# Saccharomyces cerevisiae YIP3 – Prenylated Rab acceptor 1 [P53633]

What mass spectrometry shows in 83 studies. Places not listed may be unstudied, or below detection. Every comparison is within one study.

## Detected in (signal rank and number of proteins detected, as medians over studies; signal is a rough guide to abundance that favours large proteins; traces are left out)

* cultured cells [rank 860 of 3100 (78 studies, middle half 640 to 1100)]
* meiotic cells [rank 1200 of 2600 (1 study)]
* colonies [rank 1200 of 2500 (1 study)]

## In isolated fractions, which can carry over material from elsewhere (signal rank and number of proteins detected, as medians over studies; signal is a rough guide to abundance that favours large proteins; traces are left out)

* cultured cells, 24,000 g pellet [rank 350 of 3400 (1 study)]
* cultured cells, 78,000 g pellet [rank 380 of 2800 (1 study)]
* cultured cells, 12,000 g pellet [rank 460 of 3600 (1 study)]
* cultured cells, mitochondria [rank 640 of 4100 (1 study)]
* cultured cells, vacuolar membrane [rank 570 of 2600 (1 study)]
* cultured cells, cytosol [rank 570 of 2600 (1 study)]
* cultured cells, 1,000 g pellet [rank 710 of 3900 (1 study)]
* cultured cells, ER membranes, Rtn1 immunoisolation [rank 570 of 2300 (1 study)]
* cultured cells, 3,000 g pellet [rank 770 of 3900 (1 study)]
* cultured cells, 6,000 g pellet [rank 800 of 4000 (1 study)]
* cultured cells, ER membranes, Elo3 immunoisolation [rank 580 of 2100 (1 study)]
* cultured cells, insoluble fraction [rank 740 of 3000 (2 studies, 710 to 780)]
* cultured cells, carbonate-washed membranes [rank 740 of 2900 (1 study)]

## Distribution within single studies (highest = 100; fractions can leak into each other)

* fractions of cultured cells: ER membranes, Rtn1 immunoisolation 100, carbonate-washed membranes 67, whole 51, crude membranes 41

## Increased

* wild-type Saccharomyces cerevisiae cells grown in SCD medium; tunicamycin (4 h) vs untreated: 3.2-fold (n=4)
* wild-type Saccharomyces cerevisiae cells grown in SCD medium; tunicamycin (4 h) vs untreated, in rpn4 deletion cells: 1.9-fold (n=4)
* soluble fraction of Saccharomyces cerevisiae cultures; 37 °C for 30 min then recovery at 25 °C vs 25 °C: 9.3-fold (n=3)
* ymr1∆ inp53∆ mutant Saccharomyces cerevisiae cells; tryptophan-lacking vs tryptophan-containing medium, both in hydroxyurea: 1.5-fold (n=3)
* clarified lysate of Saccharomyces cerevisiae BY4742 cells from log-phase culture; desiccated and rehydrated soluble fraction vs total lysate: 2.5-fold (n=3)
* whole-cell homogenate of Saccharomyces cerevisiae (strain SSY122) cells grown in SCD medium; 8 mM DTT (2 h) vs untreated: 1.9-fold (n=3)
* whole-cell homogenate of Saccharomyces cerevisiae (strain SSY122) cells grown in SCD medium; 2 ug/ml tunicamycin (3 h) vs untreated: 3.2-fold (n=3)

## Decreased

* Saccharomyces cerevisiae BY4741 yeast cells; spe1 deletion vs wild type, both under 6 h nitrogen starvation: 1.5-fold (n=4)

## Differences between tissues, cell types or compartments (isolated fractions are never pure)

* Saccharomyces cerevisiae cells expressing Elo3 bait grown in SCD complete medium; Elo3-isolated ER membranes vs whole cell lysate: 3.2-fold higher (n=3)
* Saccharomyces cerevisiae cells expressing Rtn1 bait grown in SCD complete medium; Rtn1-isolated ER membranes vs whole cell lysate: 3.5-fold higher (n=3)

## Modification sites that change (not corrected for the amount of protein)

* S18 phosphorylation (P53633): Saccharomyces cerevisiae wild-type cells grown in synthetic dextrose complete medium; nitrogen starvation vs exponential growth, wild type: 4.1-fold higher (n=6)